# Schizosaccharomyces pombe cdb4 (Curved DNA-binding protein)

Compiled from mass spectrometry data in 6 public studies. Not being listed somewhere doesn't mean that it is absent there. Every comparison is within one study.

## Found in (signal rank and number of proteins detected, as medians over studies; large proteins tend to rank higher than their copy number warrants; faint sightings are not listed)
  cultured cells: no. 330 of 1800 (4 studies, 290 to 450)

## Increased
  phosphate starvation for 12 h vs phosphate-replete medium [culture medium of Schizosaccharomyces pombe cells grown in defined synthetic medium for 12 h]: 3.2-fold (n=3)

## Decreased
  phosphate-free medium for 4 h vs before starvation [Schizosaccharomyces pombe whole-cell lysates]: 1.3-fold
  phosphate-free medium for 8 h vs before starvation [Schizosaccharomyces pombe whole-cell lysates]: 1.7-fold
  phosphate-free medium for 12 h vs before starvation [Schizosaccharomyces pombe whole-cell lysates]: 1.7-fold
  phosphate-free medium for 24 h vs before starvation [Schizosaccharomyces pombe whole-cell lysates]: 2-fold